## Protein abundance in flash-frozen Acinetobacter baumannii AB472 cells grown in LB (rows 1–222 of 1332)

Cells of a multi-drug resistant environmental Acinetobacter baumannii strain were grown in LB broth to late exponential or early stationary phase. The pellets were flash-frozen in liquid nitrogen, broken by bead-beating and extracted in a urea, thiourea and detergent buffer. Peptides were then analysed by label-free shotgun proteomics. The reference proteome for this species is poorly annotated, so many proteins carry only locus tags or domain names.

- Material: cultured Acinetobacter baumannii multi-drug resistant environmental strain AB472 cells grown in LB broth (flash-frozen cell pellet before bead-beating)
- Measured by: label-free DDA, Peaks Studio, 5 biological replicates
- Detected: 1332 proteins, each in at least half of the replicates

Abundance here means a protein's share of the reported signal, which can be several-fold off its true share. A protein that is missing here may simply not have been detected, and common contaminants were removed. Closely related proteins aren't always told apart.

| rank | gene | protein | amount (%) |
| --- | --- | --- | --- |
| 1 | tuf1_2 | Elongation factor Tu | 6.1 |
| 2 | FQU82_03203 | Outer membrane protein Omp38 | 1.9 |
| 3 | dnaK | Chaperone protein DnaK | 1.6 |
| 4 | rpsA | 30S ribosomal protein S1 | 1.4 |
| 5 | ahpC | Alkyl hydroperoxide reductase C | 1.3 |
| 6 | rpsB | Small ribosomal subunit protein uS2 | 1.3 |
| 7 | atpD1 | ATP synthase subunit beta | 1.2 |
| 8 | acnB | Aconitate hydratase B | 1.2 |
| 9 | rpoC | DNA-directed RNA polymerase subunit beta' | 1.2 |
| 10 | lpdG | Dihydrolipoyl dehydrogenase | 1.2 |
| 11 | icd_2 | Isocitrate dehydrogenase | 1.1 |
| 12 | rplM | Large ribosomal subunit protein uL13 | 1.1 |
| 13 | fusA | Elongation factor G | 1.1 |
| 14 | sdhA | Succinate dehydrogenase flavoprotein subunit | 1 |
| 15 | sucA | oxoglutarate dehydrogenase (succinyl-transferring) | 0.97 |
| 16 | sucB | Dihydrolipoyllysine-residue succinyltransferase component of 2-oxoglutarate dehydrogenase complex | 0.95 |
| 17 | ndk | Nucleoside diphosphate kinase | 0.9 |
| 18 | fabB_2 | 3-oxoacyl-[acyl-carrier-protein] synthase 1 | 0.85 |
| 19 | sucD | Succinate--CoA ligase | 0.84 |
| 20 | aceE | Pyruvate dehydrogenase E1 component | 0.83 |
| 21 | rpoA | DNA-directed RNA polymerase subunit alpha | 0.76 |
| 22 | FQU82_01670 | Surface antigen | 0.75 |
| 23 | rpsF | Small ribosomal subunit protein bS6 | 0.72 |
| 24 | rplI | Large ribosomal subunit protein bL9 | 0.7 |
| 25 | tsf | Elongation factor Ts | 0.69 |
| 26 | rpmF | Large ribosomal subunit protein bL32 | 0.68 |
| 27 | FQU82_02571 | DUF2171 domain-containing protein | 0.67 |
| 28 | gdhA_2 | Glutamate dehydrogenase | 0.66 |
| 29 | gap2 | Glyceraldehyde-3-phosphate dehydrogenase | 0.65 |
| 30 | cpn60 | Chaperonin GroEL | 0.65 |
| 31 | cbbA | Fructose-1,6-bisphosphate aldolase | 0.63 |
| 32 | FQU82_02765 | Glutamine synthetase | 0.62 |
| 33 | FQU82_03677 | HPF/RaiA family ribosome-associated protein | 0.58 |
| 34 | FQU82_01368 | Protein tolA | 0.57 |
| 35 | rpoB | DNA-directed RNA polymerase subunit beta | 0.57 |
| 36 | hcp1 | Protein hcp1 | 0.56 |
| 37 | mdh | Malate dehydrogenase | 0.56 |
| 38 | FQU82_00784 | Uncharacterized protein | 0.54 |
| 39 | rpsO | Small ribosomal subunit protein uS15 | 0.54 |
| 40 | gltA | Citrate synthase | 0.53 |
| 41 | katE | Catalase | 0.51 |
| 42 | maeB | NADP-dependent malic enzyme | 0.49 |
| 43 | yiaD | Lipoprotein YiaD | 0.47 |
| 44 | ygaU | LysM domain-containing protein | 0.45 |
| 45 | slyD | Peptidyl-prolyl cis-trans isomerase | 0.45 |
| 46 | ppsA | Phosphoenolpyruvate synthase | 0.44 |
| 47 | carO | CarO | 0.44 |
| 48 | fabI | Enoyl-[acyl-carrier-protein] reductase | 0.43 |
| 49 | etfA | Electron transfer flavoprotein subunit alpha | 0.42 |
| 50 | rplE | Large ribosomal subunit protein uL5 | 0.41 |
| 51 | pckG | Phosphoenolpyruvate carboxykinase | 0.41 |
| 52 | rpsJ | Small ribosomal subunit protein uS10 | 0.4 |
| 53 | adk | Adenylate kinase | 0.38 |
| 54 | cat1 | Succinyl-CoA:coenzyme A transferase | 0.38 |
| 55 | FQU82_01045 | Copper resistance protein NlpE | 0.36 |
| 56 | rplA | Large ribosomal subunit protein uL1 | 0.36 |
| 57 | FQU82_01538 | Type VI secretion system contractile sheath large subunit | 0.36 |
| 58 | infB | Translation initiation factor IF-2 | 0.36 |
| 59 | rpsE | Small ribosomal subunit protein uS5 | 0.35 |
| 60 | rplD | Large ribosomal subunit protein uL4 | 0.35 |
| 61 | ilvC | Ketol-acid reductoisomerase (NADP(+)) | 0.34 |
| 62 | guaA | GMP synthase [glutamine-hydrolyzing] | 0.33 |
| 63 | accC | Biotin carboxylase | 0.33 |
| 64 | ahcY | Adenosylhomocysteinase | 0.33 |
| 65 | FQU82_00753 | Uncharacterized protein | 0.32 |
| 66 | ilvE | Branched-chain-amino-acid aminotransferase | 0.32 |
| 67 | sucC | Succinate--CoA ligase | 0.32 |
| 68 | ftsZ | Cell division protein FtsZ | 0.31 |
| 69 | rpsS | Small ribosomal subunit protein uS19 | 0.31 |
| 70 | atpA | ATP synthase subunit alpha | 0.31 |
| 71 | pnp | Polyribonucleotide nucleotidyltransferase | 0.3 |
| 72 | FQU82_01063 | META domain-containing protein | 0.3 |
| 73 | rpsP | Small ribosomal subunit protein bS16 | 0.3 |
| 74 | ribH | 6,7-dimethyl-8-ribityllumazine synthase | 0.3 |
| 75 | rne | Ribonuclease E | 0.29 |
| 76 | sodB | Superoxide dismutase | 0.29 |
| 77 | FQU82_03114 | DcaP-like protein | 0.29 |
| 78 | rplL | Large ribosomal subunit protein bL12 | 0.29 |
| 79 | ompR | Transcriptional regulatory protein OmpR | 0.29 |
| 80 | clpB | Chaperone protein ClpB | 0.28 |
| 81 | purL | Phosphoribosylformylglycinamidine synthase | 0.28 |
| 82 | accA | Acetyl-coenzyme A carboxylase carboxyl transferase subunit alpha | 0.28 |
| 83 | btuE | Glutathione peroxidase | 0.28 |
| 84 | glcB | Malate synthase G | 0.26 |
| 85 | typA | Large ribosomal subunit assembly factor BipA | 0.26 |
| 86 | ettA | Energy-dependent translational throttle protein EttA | 0.26 |
| 87 | frr | Ribosome-recycling factor | 0.26 |
| 88 | loiP | Metalloprotease LoiP | 0.25 |
| 89 | minD | Septum site-determining protein MinD | 0.25 |
| 90 | guaB_2 | Inosine-5'-monophosphate dehydrogenase | 0.24 |
| 91 | tig | Trigger factor | 0.24 |
| 92 | FQU82_00750 | Vitamin B12-dependent ribonucleotide reductase | 0.24 |
| 93 | FQU82_03654 | Dihydrolipoamide acetyltransferase component of pyruvate dehydrogenase complex | 0.24 |
| 94 | cspG | Cold shock-like protein CspG | 0.24 |
| 95 | dsbA | Thiol:disulfide interchange protein | 0.23 |
| 96 | tyrB | Aminotransferase | 0.23 |
| 97 | aspS | Aspartate--tRNA(Asp/Asn) ligase | 0.23 |
| 98 | FQU82_02504 | Uncharacterized protein | 0.23 |
| 99 | FQU82_00865 | EcsC family protein | 0.23 |
| 100 | FQU82_02251 | Peptidase M16C associated domain-containing protein | 0.23 |
| 101 | rplF | Large ribosomal subunit protein uL6 | 0.22 |
| 102 | FQU82_03623 | Carbapenem susceptibility porin CarO | 0.22 |
| 103 | yceI | Protein YceI | 0.22 |
| 104 | rpsK | Small ribosomal subunit protein uS11 | 0.22 |
| 105 | htpG | Chaperone protein HtpG | 0.22 |
| 106 | argG | Argininosuccinate synthase | 0.22 |
| 107 | FQU82_00444 | Electron transfer flavoprotein-ubiquinone oxidoreductase | 0.22 |
| 108 | purA | Adenylosuccinate synthetase | 0.22 |
| 109 | ompW | Outer membrane protein W | 0.22 |
| 110 | serA | D-3-phosphoglycerate dehydrogenase | 0.21 |
| 111 | FQU82_02783 | L,D-TPase catalytic domain-containing protein | 0.21 |
| 112 | thrS | Threonine--tRNA ligase | 0.21 |
| 113 | clpP | ATP-dependent Clp protease proteolytic subunit | 0.21 |
| 114 | fadB | Fatty acid oxidation complex subunit alpha | 0.21 |
| 115 | eno | Enolase | 0.21 |
| 116 | gyrB | DNA gyrase subunit B | 0.21 |
| 117 | FQU82_02901 | Aminotransferase | 0.21 |
| 118 | nuoG | NADH-quinone oxidoreductase | 0.21 |
| 119 | FQU82_03339 | DUF2789 domain-containing protein | 0.2 |
| 120 | yhgF | Protein YhgF | 0.2 |
| 121 | nuoF | NADH-quinone oxidoreductase subunit F | 0.2 |
| 122 | clpV1 | Protein ClpV1 | 0.2 |
| 123 | hemF | coproporphyrinogen oxidase | 0.2 |
| 124 | rstA | Transcriptional regulatory protein RstA | 0.2 |
| 125 | fur | Ferric uptake regulation protein | 0.19 |
| 126 | hupB | DNA-binding protein HU-beta | 0.19 |
| 127 | efp | Elongation factor P | 0.19 |
| 128 | FQU82_03463 | Superoxide dismutase | 0.19 |
| 129 | rplN | Large ribosomal subunit protein uL14 | 0.19 |
| 130 | wzi | Wzi | 0.19 |
| 131 | hvrA | Trans-acting regulatory protein HvrA | 0.18 |
| 132 | dapD | 2,3,4,5-tetrahydropyridine-2,6-dicarboxylate N-succinyltransferase | 0.18 |
| 133 | alaS | Alanine--tRNA ligase | 0.18 |
| 134 | groS | Co-chaperonin GroES | 0.18 |
| 135 | sdhB | succinate dehydrogenase | 0.18 |
| 136 | ppc | Phosphoenolpyruvate carboxylase | 0.18 |
| 137 | FQU82_01488 | UspA domain-containing protein | 0.17 |
| 138 | rpoD | RNA polymerase sigma factor RpoD | 0.17 |
| 139 | fumB | Fumarate hydratase class I | 0.17 |
| 140 | lysS | Lysine--tRNA ligase | 0.17 |
| 141 | FQU82_01537 | Type VI secretion system contractile sheath small subunit | 0.17 |
| 142 | FQU82_03287 | Rhodanese domain-containing protein | 0.17 |
| 143 | tktA | Transketolase | 0.17 |
| 144 | metK | S-adenosylmethionine synthase | 0.17 |
| 145 | carB | Carbamoyl phosphate synthase large chain | 0.16 |
| 146 | glyA | Serine hydroxymethyltransferase | 0.16 |
| 147 | pyrG | CTP synthase | 0.16 |
| 148 | cyoA | Ubiquinol oxidase subunit 2 | 0.16 |
| 149 | gyrA | DNA gyrase subunit A | 0.16 |
| 150 | tal | Transaldolase | 0.16 |
| 151 | FQU82_02389 | Universal stress protein | 0.16 |
| 152 | purU | Formyltetrahydrofolate deformylase | 0.16 |
| 153 | ffh | Signal recognition particle protein | 0.15 |
| 154 | pyrC | Dihydroorotase | 0.15 |
| 155 | rplC | Large ribosomal subunit protein uL3 | 0.15 |
| 156 | glmM | Phosphoglucosamine mutase | 0.15 |
| 157 | accD | Acetyl-coenzyme A carboxylase carboxyl transferase subunit beta | 0.15 |
| 158 | csrA | Translational regulator CsrA | 0.15 |
| 159 | FQU82_00891 | Bacteriohemerythrin | 0.15 |
| 160 | pheA | Bifunctional chorismate mutase/prephenate dehydratase | 0.14 |
| 161 | rplV | Large ribosomal subunit protein uL22 | 0.14 |
| 162 | yfeX_1 | Deferrochelatase/peroxidase YfeX | 0.14 |
| 163 | pheS | Phenylalanine--tRNA ligase alpha subunit | 0.14 |
| 164 | oprB_2 | Porin B | 0.14 |
| 165 | clpA | ATP-dependent Clp protease ATP-binding subunit ClpA | 0.14 |
| 166 | rplK | Large ribosomal subunit protein uL11 | 0.14 |
| 167 | rplX | Large ribosomal subunit protein uL24 | 0.14 |
| 168 | fabG_2 | 3-oxoacyl-[acyl-carrier-protein] reductase | 0.14 |
| 169 | btuB_1 | Vitamin B12 transporter BtuB | 0.14 |
| 170 | pal | Peptidoglycan-associated lipoprotein | 0.14 |
| 171 | proS | Proline--tRNA ligase | 0.14 |
| 172 | ribBA | 3,4-dihydroxy-2-butanone 4-phosphate synthase | 0.14 |
| 173 | fadA_1 | 3-ketoacyl-CoA thiolase | 0.14 |
| 174 | lon_1 | Lon protease | 0.14 |
| 175 | FQU82_00455 | HopJ type III effector protein | 0.14 |
| 176 | ileS | Isoleucine--tRNA ligase | 0.14 |
| 177 | secA | Protein translocase subunit SecA | 0.14 |
| 178 | ihfB | Integration host factor subunit beta | 0.14 |
| 179 | infA | Translation initiation factor IF-1 | 0.14 |
| 180 | etfB | Electron transfer flavoprotein subunit beta | 0.14 |
| 181 | FQU82_00423 | DUF697 domain-containing protein | 0.13 |
| 182 | prs | Ribose-phosphate pyrophosphokinase | 0.13 |
| 183 | trpS2 | Tryptophan--tRNA ligase | 0.13 |
| 184 | FQU82_02266 | Uncharacterized protein | 0.13 |
| 185 | galU | UTP--glucose-1-phosphate uridylyltransferase | 0.13 |
| 186 | glmS | Glutamine--fructose-6-phosphate aminotransferase [isomerizing] | 0.13 |
| 187 | sthA | Soluble pyridine nucleotide transhydrogenase | 0.13 |
| 188 | FQU82_03644 | Porin | 0.13 |
| 189 | argS | Arginine--tRNA ligase | 0.13 |
| 190 | pgk | Phosphoglycerate kinase | 0.12 |
| 191 | FQU82_01044 | Isocitrate lyase | 0.12 |
| 192 | dksA | RNA polymerase-binding transcription factor DksA | 0.12 |
| 193 | rplJ | Large ribosomal subunit protein uL10 | 0.12 |
| 194 | serS | Serine--tRNA ligase | 0.12 |
| 195 | purF | Amidophosphoribosyltransferase | 0.12 |
| 196 | FQU82_00875 | Thioredoxin reductase | 0.12 |
| 197 | surA | Chaperone SurA | 0.12 |
| 198 | dat | Diaminobutyrate--2-oxoglutarate aminotransferase | 0.12 |
| 199 | mtcA2 | carbonic anhydrase | 0.12 |
| 200 | rho | Transcription termination factor Rho | 0.12 |
| 201 | FQU82_00735 | DUF1852 domain-containing protein | 0.12 |
| 202 | purM | Phosphoribosylformylglycinamidine cyclo-ligase | 0.12 |
| 203 | cpo | Non-heme chloroperoxidase | 0.12 |
| 204 | nuoC | NADH-quinone oxidoreductase subunit C/D | 0.12 |
| 205 | maeA | NAD-dependent malic enzyme | 0.12 |
| 206 | FQU82_02428 | Peptidyl-prolyl cis-trans isomerase | 0.11 |
| 207 | ppnP | Pyrimidine/purine nucleoside phosphorylase | 0.11 |
| 208 | dapB | 4-hydroxy-tetrahydrodipicolinate reductase | 0.11 |
| 209 | dmdC_3 | 3-methylmercaptopropionyl-CoA dehydrogenase | 0.11 |
| 210 | rpmD | Large ribosomal subunit protein uL30 | 0.11 |
| 211 | mlaC | Phospholipid-binding protein MlaC | 0.11 |
| 212 | proA | Gamma-glutamyl phosphate reductase | 0.11 |
| 213 | namA_2 | NADPH dehydrogenase | 0.11 |
| 214 | dacA | serine-type D-Ala-D-Ala carboxypeptidase | 0.11 |
| 215 | atpF | ATP synthase subunit b | 0.11 |
| 216 | kdsA | 2-dehydro-3-deoxyphosphooctonate aldolase | 0.11 |
| 217 | rpsG | Small ribosomal subunit protein uS7 | 0.11 |
| 218 | atpC | ATP synthase epsilon chain | 0.11 |
| 219 | acnA | Aconitate hydratase | 0.11 |
| 220 | icd_1 | Isocitrate dehydrogenase | 0.11 |
| 221 | glnS | Glutamine--tRNA ligase | 0.11 |
| 222 | valS | Valine--tRNA ligase | 0.1 |

Elongation factor Tu stands well above everything else. Most of the rest of the top is translation machinery, chaperones and TCA-cycle enzymes such as succinate dehydrogenase, 2-oxoglutarate dehydrogenase and citrate synthase. The outer membrane protein Omp38 and the porin CarO also rank among the most abundant proteins, as expected for a Gram-negative envelope.